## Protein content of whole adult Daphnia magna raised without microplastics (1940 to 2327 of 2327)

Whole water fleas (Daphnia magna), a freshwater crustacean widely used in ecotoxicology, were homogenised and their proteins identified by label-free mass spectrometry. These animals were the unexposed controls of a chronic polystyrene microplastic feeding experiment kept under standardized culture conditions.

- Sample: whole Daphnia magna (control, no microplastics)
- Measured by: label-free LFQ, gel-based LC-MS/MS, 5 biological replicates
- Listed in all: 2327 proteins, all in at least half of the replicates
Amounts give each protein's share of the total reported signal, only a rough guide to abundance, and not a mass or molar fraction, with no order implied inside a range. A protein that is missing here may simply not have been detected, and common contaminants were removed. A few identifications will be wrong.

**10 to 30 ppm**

| Id | Name |
| --- | --- |
| A0A0N7ZKS7 | Crooked neck protein 1 |
| A0A0N8DWR4 | Phosphatidylinositol 4,5-bisphosphate 5-phosphatase A |
| A0A0P4XWJ2 | Disco-interacting protein 2 B-A |
| A0A0P4YUS0 | Fasciclin domain-containing protein |
| A0A0P4ZXY0 | Uncharacterized protein |
| A0A0P5D3X7 | RNA helicase |
| A0A0P5FGT0 | Phosphotransferase |
| A0A0P5FSG2 | Putative Transport and Golgi organization protein |
| A0A0P5IHA0 | Spermatogenesis associated 20 (SPATA20), mRNA protein |
| A0A0P5JM45 | Succinate dehydrogenase cytochrome b560 subunit, mitochondrial |
| A0A0P5N3Q1 | Uncharacterized protein |
| A0A0P5N8P6 | Putative Ectonucleotide pyrophosphatase/phosphodiesterase family member |
| A0A0P5PRA2 | Tyrosine-protein phosphatase 69D |
| A0A0P5R346 | Putative Trifunctional enzyme subunit alpha, mitochondrial |
| A0A0P5R9M6 | DnaJ subfamily C member |
| A0A0P5RE88 | Alkaline phosphatase |
| A0A0P5SQ51 | Programmed cell death protein pre-rrna processing protein rrp5 |
| A0A0P5SZ89 | Small nuclear ribonucleoprotein-associated protein B |
| A0A0P5UJJ9 | Delta-1-pyrroline-5-carboxylate synthase |
| A0A0P5US77 | Armadillo segment polarity protein |
| A0A0P5XBE1 | Ectonucleotide pyrophosphatase/phosphodiesterase family member |
| A0A0P6D2W8 | Gamma-glutamyltranspeptidase 1 |
| A0A0P6DY37 | Acyl-CoA synthetase family member 3, mitochondrial |
| A0A0P6E5F6 | Integrin alpha-6 |
| A0A0P6FPK4 | Protein HID1 |
| A0A0P6GNW5 | Odr-4 |
| A0A164Y850 | Ankyrin repeat and KH domain-containing protein |
| APZ42_005081 | Viral IAP-associated factor |
| APZ42_008509 | Putative Tetraspanin |
| APZ42_010949 | G-protein-coupled receptor 158 |
| APZ42_011187 | VOC domain-containing protein |
| APZ42_011483 | Multiple coagulation factor deficiency protein 2 |
| APZ42_011711 | Purity of essence protein |
| APZ42_011848 | Inosine triphosphate pyrophosphatase |
| APZ42_012239 | Dipeptidyl peptidase |
| APZ42_012380 | Importin subunit alpha |
| APZ42_012518 | CCAAT/enhancer-binding protein zeta |
| APZ42_013170 | Peptidylprolyl isomerase |
| APZ42_013259 | Putative ATP-dependent RNA helicase DDX27 |
| APZ42_013318 | Glutamate carrier 1 |
| APZ42_013618 | Brefeldin A-inhibited guanine nucleotide-exchange protein |
| APZ42_014226 | Cysteine and histidine-rich domain-containing protein 1 |
| APZ42_014240 | NFU1 iron-sulfur cluster scaffold, mitochondrial |
| APZ42_014298 | Mitochondrial import inner membrane translocase subunit Tim10 |
| APZ42_014455 | Huntingtin-interacting protein K |
| APZ42_014700 | 60S ribosomal protein L7a |
| APZ42_014832 | E3 ubiquitin-protein ligase HECTD1 |
| APZ42_014894 | Uncharacterized protein |
| APZ42_015143 | Lysosomal thioesterase PPT2 |
| APZ42_015145 | Striatin-3 |
| APZ42_015840 | Uncharacterized protein |
| APZ42_015849 | Microsomal glutathione S-transferase 3 isoform c |
| APZ42_015984 | Inactive hydroxysteroid dehydrogenase protein 1 |
| APZ42_016042 | Golgi-associated microtubule-binding protein hook3 |
| APZ42_016443 | Golgi-specific brefeldin A-resistance guanine nucleotide exchange factor 1 |
| APZ42_016500 | N-acetylneuraminate lyase |
| APZ42_016657 | Pre-rRNA-processing protein TSR1 |
| APZ42_016802 | Secreted frizzled-related protein |
| APZ42_016910 | RRM domain-containing protein |
| APZ42_016950 | Bile salt sulfotransferase |
| APZ42_017155 | Vitelline membrane outer layer protein 1 |
| APZ42_017390 | Multiple inositol polyphosphate phosphatase 1 |
| APZ42_017932 | 26S proteasome non-ATPase regulatory subunit 5 |
| APZ42_018040 | Serine/threonine-protein phosphatase |
| APZ42_018095 | Piwi protein 2 |
| APZ42_018342 | Uncharacterized protein |
| APZ42_018792 | Adenine phosphoribosyltransferase |
| APZ42_018955 | Pseudouridine-5-phosphatase |
| APZ42_019365 | Serologically defined colon cancer antigen 1 |
| APZ42_019860 | Toll-interacting protein |
| APZ42_019998 | Putative Galactose-3-O-sulfotransferase 2 |
| APZ42_020014 | Spermine synthase |
| APZ42_020056 | Cral/trio domain-containing protein |
| APZ42_020230 | HIT domain-containing protein |
| APZ42_020315 | DnaJ protein subfamily C member |
| APZ42_020320 | Coiled-coil domain-containing protein |
| APZ42_020354 | Z9 acyl-CoA desaturase B |
| APZ42_020652 | HD domain-containing protein |
| APZ42_020867 | Sorting nexin |
| APZ42_020914 | Spectrin beta chain |
| APZ42_021389 | GRIP domain-containing protein |
| APZ42_021443 | AP-2 complex subunit mu-1 |
| APZ42_021500 | Corrinoid adenosyltransferase |
| APZ42_021628 | Putative Secreted protein |
| APZ42_022195 | Uncharacterized protein |
| APZ42_022457 | Ufm1-specific protease 2 |
| APZ42_022623 | Cuticle protein |
| APZ42_022681 | Adenosylhomocysteinase |
| APZ42_022850 | Protein arginine N-methyltransferase |
| APZ42_022861 | Second mitotic wave missing |
| APZ42_023124 | Alpha-mannosidase |
| APZ42_023127 | Mitogen-activated protein kinase |
| APZ42_023158 | Uncharacterized protein |
| APZ42_023901 | Glycerol-3-phosphate acyltransferase |
| APZ42_024152 | Uncharacterized protein |
| APZ42_024453 | Trimethyllysine dioxygenase, mitochondrial |
| APZ42_024576 | Glycogenin-1 |
| APZ42_024722 | Tetraspanin |
| APZ42_024960 | Uncharacterized protein |
| APZ42_026379 | Putative Chorion peroxidase |
| APZ42_026444 | MAM domain-containing glycosylphosphatidylinositol anchor protein 1 |
| APZ42_026620 | DnaJ subfamily C member 7 |
| APZ42_027286 | Lipopolysaccharide-responsive and beige anchor protein |
| APZ42_027562 | DNA-directed RNA polymerase subunit |
| APZ42_027873 | Centromere/kinetochore protein zw10 |
| APZ42_028784 | Vesicular integral-membrane protein VIP36 |
| APZ42_029468 | WW domain-containing oxidoreductase |
| APZ42_029470 | Carbonyl reductase |
| APZ42_029678 | Cytoplasmic FMR1-interacting protein 2 |
| APZ42_029725 | Calbindin-32 |
| APZ42_029770 | High mobility group protein 20A |
| APZ42_029815 | Phenazine biosynthesis domain-containing-like protein |
| APZ42_030052 | Ubiquinone biosynthesis monooxygenase COQ6, mitochondrial |
| APZ42_030479 | Armadillo repeat-containing protein |
| APZ42_030515 | Folate receptor gamma |
| APZ42_030952 | Glutathione synthetase |
| APZ42_031670 | Guanine deaminase |
| APZ42_032349 | MICOS complex subunit MIC10 |
| APZ42_033652 | Growth hormone-inducible transmembrane protein |
| APZ42_033773 | 28S ribosomal protein S35, mitochondrial |
| APZ42_034074 | Putative Collagen alpha-1(XIII) chain |
| APZ42_034247 | Protein DEK |
| APZ42_034301 | Glutaminyl-peptide cyclotransferase |
| APZ42_034500 | Serpin B13 |
| EOG090X04VI | EOG090X04VI |
| EOG090X06E3 | EOG090X06E3 |
| EOG090X08QZ | ATPase ASNA1 homolog |
| EOG090X09D3 | EOG090X09D3 |
| EOG090X0B17 | EOG090X0B17 |
| EOG090X0E68 | ADP-ribosylation factor 6 |
| EOG090X0ESA | Mitochondrial import inner membrane translocase subunit Tim23 |
| EOG090X0GPB | EOG090X0GPB |
| Nvd | Neverland sybtype 1 |
| OUZ56_001968 | 39S ribosomal protein L38, mitochondrial |
| OUZ56_007006 | Glutathione S-transferase omega-1 |
| OUZ56_028205 | ATP-binding cassette sub-family D member |
| OUZ56_031622 | Uncharacterized protein |

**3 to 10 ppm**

| Id | Name |
| --- | --- |
| A0A0N7ZTH3 | C-type lectin ctl-mannose binding |
| A0A0N8AKT1 | N-alpha-acetyltransferase 25, NatB auxiliary subunit |
| A0A0N8BLU7 | Very-long-chain (3R)-3-hydroxyacyl-CoA dehydratase |
| A0A0N8C2Q3 | Angio-associated migratory cell protein |
| A0A0N8CW37 | Septin-8-A |
| A0A0N8DB39 | Structural maintenance of chromosomes protein |
| A0A0N8EH02 | Traf2 and NCK-interacting protein kinase |
| A0A0P4Y4J9 | Putative Serine/threonine-protein kinase N1 |
| A0A0P5AFG8 | Alpha-mannosidase 2C1 |
| A0A0P5ARP5 | Chitin binding Peritrophin-A domain |
| A0A0P5BLX0 | Lupus la protein sjogren syndrome type b antigen la/ss-b |
| A0A0P5E2D0 | Transcription elongation factor S-II |
| A0A0P5EGM5 | Synaptosomal-associated protein |
| A0A0P5F576 | Secreted salivary gland peptide |
| A0A0P5G7S2 | Acidic mammalian chitinase |
| A0A0P5GG85 | Cytochrome p450 |
| A0A0P5GUB2 | Renin receptor |
| A0A0P5HRM9 | Uncharacterized protein |
| A0A0P5HT62 | Choline-phosphate cytidylyltransferase A |
| A0A0P5K683 | Thrombospondin type-1 domain-containing protein |
| A0A0P5MHA1 | Pre-mRNA-processing factor |
| A0A0P5NDL4 | RNA cytidine acetyltransferase |
| A0A0P5Q6A9 | Bicaudal D |
| A0A0P5QJ12 | Phosphorylase b kinase regulatory subunit |
| A0A0P5RFZ7 | Contactin-4 |
| A0A0P5RSA7 | Ubiquitin fusion degradation protein |
| A0A0P5S096 | Ubiquitin carboxyl-terminal hydrolase |
| A0A0P5S2Y8 | Chitin-binding type-2 domain-containing protein |
| A0A0P5S6G5 | Pre-mRNA-splicing factor CWC22 |
| A0A0P5ST90 | Annexin |
| A0A0P5T6D7 | Circadian clock-controlled protein |
| A0A0P5TQR4 | WD repeat-containing protein |
| A0A0P5TUH7 | Carboxypeptidase Q |
| A0A0P5W602 | Rho-associated protein kinase |
| A0A0P5WH05 | Serine palmitoyltransferase subunit I |
| A0A0P6B2P1 | Poly(RC)-binding protein |
| A0A0P6DXH1 | Annexin |
| A0A0P6E3Z6 | 3-hydroxy-3-methylglutaryl coenzyme A synthase |
| A0A0P6EPA7 | Gamma-glutamyltranspeptidase 1 |
| A0A0P6FBE5 | Laminin subunit alpha-3 |
| A0A0P6FXY3 | 39S ribosomal protein L22, mitochondrial |
| A0A0P6G9V4 | Uncharacterized protein |
| A0A0P6GGZ2 | Uncharacterized protein |
| A0A0P6GXH6 | Inner nuclear membrane protein Man1 |
| A0A0P6H9C2 | Maestro heat repeat-containing family protein member 1 |
| A0A0P6HSY4 | Tetratricopeptide repeat protein |
| A0A162NE11 | Cral/trio domain-containing protein |
| APZ42_000453 | Splicing factor U2af 38 kDa subunit |
| APZ42_003656 | Putative Survival motor neuron protein |
| APZ42_010831 | Transporter |
| APZ42_010990 | Tolloid 2-like protein |
| APZ42_011180 | Guanylate kinase |
| APZ42_011188 | Putative Chitin deacetylase 5 |
| APZ42_011248 | Chitin-binding type-2 domain-containing protein |
| APZ42_011461 | Uncharacterized protein |
| APZ42_011463 | Golgin subfamily A member |
| APZ42_011963 | Putative Xanthine dehydrogenase |
| APZ42_011964 | Rabankyrin-5 |
| APZ42_012049 | Precursor RNA processing 3 |
| APZ42_012084 | Acetyl-CoA carboxylase |
| APZ42_012424 | Transmembrane protein |
| APZ42_012670 | Trafficking protein particle complex subunit |
| APZ42_012845 | Isobutyryl-CoA dehydrogenase, mitochondrial |
| APZ42_013136 | Uncharacterized protein |
| APZ42_013397 | Fatty-acid amide hydrolase |
| APZ42_013402 | Scavenger receptor class C, type II |
| APZ42_013602 | CUB domain-containing protein |
| APZ42_013655 | Casein kinase I |
| APZ42_013796 | Uncharacterized protein |
| APZ42_013955 | Fibronectin type-III domain-containing protein |
| APZ42_014111 | E3 ubiquitin-protein ligase hyd |
| APZ42_014166 | Epimerase family protein SDR39U1 |
| APZ42_014231 | Neurotrophin 1 long |
| APZ42_014476 | Putative LIM domain-containing protein 2 |
| APZ42_014477 | Uncharacterized protein |
| APZ42_014483 | Protoporphyrinogen oxidase |
| APZ42_014765 | NADH dehydrogenase [ubiquinone] 1 alpha subcomplex assembly factor 5 |
| APZ42_014885 | 4-hydroxybutyrate Coenzyme A transferase |
| APZ42_014910 | Alpha-carbonic anhydrase |
| APZ42_014915 | Bestrophin homolog |
| APZ42_014918 | DNA-directed RNA polymerases I and III subunit RPAC1 |
| APZ42_015098 | Pyridoxal phosphate homeostasis protein |
| APZ42_015220 | Phosphatidate phosphatase LPIN1 |
| APZ42_015306 | Ribosome maturation protein SBDS |
| APZ42_015385 | Synapsin |
| APZ42_015603 | 39S ribosomal protein L51, mitochondrial |
| APZ42_015681 | Putative Methionyl-tRNA synthetase |
| APZ42_015820 | Syntaxin-18 |
| APZ42_015988 | Carboxy-terminal domain RNA polymerase II polypeptide A small phosphatase 1 |
| APZ42_016483 | Ferritin |
| APZ42_016676 | Mitochondrial ribosomal protein S34 |
| APZ42_016711 | DNA excision repair ERCC-6-like protein |
| APZ42_016921 | Pre-mRNA-splicing factor SPF27 |
| APZ42_017021 | Thymidine phosphorylase |
| APZ42_017099 | CHK domain-containing protein |
| APZ42_017211 | Sulfotransferase 1C2 |
| APZ42_017327 | STE20 serine/threonine-protein kinase |
| APZ42_017330 | Fucose mutarotase |
| APZ42_017401 | Sidoreflexin |
| APZ42_017914 | Cullin-5 |
| APZ42_017916 | DnaJ subfamily C member 13 |
| APZ42_018132 | small monomeric GTPase |
| APZ42_018632 | 28S ribosomal protein S7, mitochondrial |
| APZ42_018664 | 63 kDa sperm flagellar membrane protein |
| APZ42_018673 | 28S ribosomal protein S18b |
| APZ42_018674 | Prenylcysteine oxidase |
| APZ42_018781 | Neb-cGP |
| APZ42_018917 | Serine/threonine-protein kinase 3 |
| APZ42_019004 | Poly [ADP-ribose] polymerase |
| APZ42_019039 | Alpha-type protein kinase domain-containing protein |
| APZ42_019292 | Alphabet |
| APZ42_019439 | Optic atrophy 1 |
| APZ42_019454 | Apolipoprotein D |
| APZ42_019487 | Non-specific serine/threonine protein kinase |
| APZ42_019732 | Uncharacterized protein |
| APZ42_019767 | Neural-cadherin |
| APZ42_019770 | Low-density lipoprotein receptor |
| APZ42_020028 | Glutathione s-transferase |
| APZ42_020066 | Alpha-tocopherol transfer protein |
| APZ42_020224 | Ribosome production factor |
| APZ42_020419 | TSC22 domain family, member |
| APZ42_020501 | UBX domain-containing protein |
| APZ42_020544 | Putative Neurogenic locus notch protein |
| APZ42_020641 | Uncharacterized protein |
| APZ42_020745 | Thyroid receptor-interacting protein 6 |
| APZ42_020901 | Cathepsin o |
| APZ42_020924 | Translation initiation factor eIF-2B subunit delta |
| APZ42_020973 | Putative RNA-binding motif, single-stranded-interacting protein 3 |
| APZ42_021632 | Cleavage and polyadenylation specificity factor subunit |
| APZ42_021699 | Transport and Golgi organization protein 2 |
| APZ42_021756 | Reelin domain-containing protein |
| APZ42_021758 | Putative Extracellular superoxide dismutase (Cu-Zn) |
| APZ42_021907 | Guanine nucleotide binding protein, beta subunit |
| APZ42_022147 | HEAT repeat-containing protein |
| APZ42_022227 | Nuclear pore complex protein Nup98-Nup96 |
| APZ42_022464 | DNA-directed RNA polymerases I, II, and III subunit RPABC3 |
| APZ42_022510 | Hepatocyte growth factor-regulated tyrosine kinase substrate |
| APZ42_022857 | WD repeat-containing protein |
| APZ42_023321 | 1,4-alpha-glucan-branching enzyme |
| APZ42_023324 | Putative U11/U12 small nuclear ribonucleoprotein 35 kDa protein |
| APZ42_023589 | DnaJ subfamily C member |
| APZ42_023766 | Elongation factor Tu |
| APZ42_023904 | MMS19 nucleotide excision repair protein |
| APZ42_024068 | Uncharacterized protein |
| APZ42_024073 | 39S ribosomal protein L15, mitochondrial |
| APZ42_024204 | ER membrane protein complex subunit |
| APZ42_024500 | Serine proteinase stubble |
| APZ42_024671 | Splicing factor 3A subunit |
| APZ42_024870 | C-factor |
| APZ42_025678 | Fatty acyl-CoA reductase |
| APZ42_025922 | Scavenger receptor class B member 1 |
| APZ42_026502 | GTP-binding protein Rheb |
| APZ42_026612 | Amine oxidase |
| APZ42_026622 | 85/88 kDa calcium-independent phospholipase A2 |
| APZ42_026624 | Suppressor of forked protein |
| APZ42_026850 | Cleavage stimulation factor 64 kDa subunit |
| APZ42_027256 | Sphingomyelin phosphodiesterase |
| APZ42_027295 | Saccharopine dehydrogenase oxidoreductase |
| APZ42_027529 | Uncharacterized protein |
| APZ42_027666 | Putative Stretchin-Mlck |
| APZ42_028067 | FCH domain only protein 2 |
| APZ42_028077 | Putative Serine/threonine-protein kinase |
| APZ42_028161 | Rab GTPase-activating protein |
| APZ42_028242 | Metastasis-associated protein MTA1 |
| APZ42_028351 | DNA polymerase alpha subunit B |
| APZ42_028585 | WD repeat-containing protein 18 |
| APZ42_028624 | Serine/threonine-protein phosphatase |
| APZ42_028941 | Low-density lipoprotein receptor-related protein 2 |
| APZ42_028960 | Cyclin-G-associated kinase |
| APZ42_029106 | 60S ribosomal protein L34 |
| APZ42_029237 | UBA domain-containing protein |
| APZ42_029241 | S-adenosyl-L-methionine-dependent tRNA 4-demethylwyosine synthase |
| APZ42_029247 | Derlin |
| APZ42_029450 | Cofilin/actin-depolymerizing factor |
| APZ42_029492 | Clip-domain serine protease |
| APZ42_029538 | Beta-catenin 1-like protein |
| APZ42_029560 | Rac GTP-binding protein ARAC9 |
| APZ42_029598 | Retinol dehydrogenase 14 |
| APZ42_029681 | WD repeat-containing protein |
| APZ42_029900 | Polypeptide N-acetylgalactosaminyltransferase |
| APZ42_030114 | Ena/VASP-like protein |
| APZ42_030255 | Integrin beta |
| APZ42_030476 | Putative PRRC1 protein |
| APZ42_030509 | BSD domain-containing protein |
| APZ42_030621 | Nuclear pore complex protein Nup160 |
| APZ42_030706 | C05D11.1-like protein |
| APZ42_030951 | cystathionine gamma-lyase |
| APZ42_030991 | Complex III assembly factor LYRM7 |
| APZ42_031206 | Putative Vascular cell adhesion protein 1 |
| APZ42_031293 | Alpha-2-macroglobulin receptor-associated protein |
| APZ42_031328 | tRNA selenocysteine 1-associated protein |
| APZ42_031430 | Queuosine salvage protein |
| APZ42_031772 | Glutamine-dependent NAD(+) synthetase |
| APZ42_031915 | Alpha-N-acetylglucosaminidase |
| APZ42_031979 | Endothelin-converting enzyme |
| APZ42_032063 | Smoothelin domain-containing protein |
| APZ42_032181 | WD repeat-containing protein |
| APZ42_032225 | Vacuole membrane protein |
| APZ42_032298 | Glucosamine 6-phosphate N-acetyltransferase |
| APZ42_032450 | Glucosyl/glucuronosyl transferases |
| APZ42_032602 | Chitotriosidase-1 |
| APZ42_032634 | WD repeat-containing protein |
| APZ42_032639 | Fumble-like protein |
| APZ42_032687 | Phosphorylase b kinase regulatory subunit |
| APZ42_032774 | Uncharacterized protein |
| APZ42_032863 | Small nuclear ribonucleoprotein F |
| APZ42_033085 | Elongation factor G, mitochondrial |
| APZ42_033105 | Uncharacterized protein |
| APZ42_033254 | Superoxide dismutase copper/zinc binding domain-containing protein |
| APZ42_033470 | Serine/threonine-protein kinase D3 |
| APZ42_033479 | Mitochondrial import receptor subunit TOM22 |
| APZ42_033705 | Reticulon-4-interacting protein 1, mitochondrial |
| APZ42_034046 | Exportin-4 |
| APZ42_034338 | Phospholipid scramblase |
| EOG090X00J5 | Cation-transporting ATPase |
| EOG090X017X | Pre-mRNA-processing factor 6 |
| EOG090X02BW | EOG090X02BW |
| EOG090X02FO | EOG090X02FO |
| EOG090X03AJ | DnaJ subfamily C member |
| EOG090X04DO | COP9 signalosome complex subunit 2 |
| EOG090X05E6 | EOG090X05E6 |
| EOG090X06TU | Zinc finger protein ZPR1 |
| EOG090X0770 | Pre-mRNA-splicing factor RBM22 |
| EOG090X07XQ | EOG090X07XQ |
| EOG090X085T | EOG090X085T |
| EOG090X089S | EOG090X089S |
| EOG090X08WK | Protein HGH1 homolog |
| EOG090X09BQ | Small ribosomal subunit protein uS15m |
| EOG090X09ZA | EOG090X09ZA |
| EOG090X0AKX | Autophagy-related protein 3 |
| EOG090X0ARF | EOG090X0ARF |
| EOG090X0BWU | Serine/threonine-protein phosphatase 4 regulatory subunit 2-A |
| EOG090X0CJG | Cytochrome c heme lyase |
| EOG090X0COM | Putative 39S ribosomal protein L2, mitochondrial |
| EOG090X0CWA | Ribosomal RNA-processing protein 42 |
| EOG090X0DDP | Large ribosomal subunit protein mL45 |
| EOG090X0ESN | Protein lin-7 homolog |
| EOG090X0HU3 | 18 kDa Sin3-associated polypeptide |
| EOG090X0I05 | Mitochondrial import inner membrane translocase subunit Tim21 |
| EOG090X0J86 | DNA-directed RNA polymerase subunit |
| EOG090X0MQF | Probable prefoldin subunit 6 |
| EOG090X0MTI | EOG090X0MTI |
| OUZ56_019839 | Adapter molecule crk |
| OUZ56_031282 | Replication factor C subunit |
| OUZ56_031734 | F-box/LRR-repeat protein |

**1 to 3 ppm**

| Gene or accession | Description |
| --- | --- |
| A0A0P6FGI2 | Helicase c-terminal domain containing protein |
| APZ42_011010 | FI16517p1 |
| APZ42_019015 | U3 small nucleolar RNA-associated protein |
| APZ42_029212 | Glycoprotein-N-acetylgalactosamine 3-beta-galactosyltransferase 1 |
| EOG090X0F3A | EOG090X0F3A |
| EOG090X0FS9 | Large ribosomal subunit protein mL43 |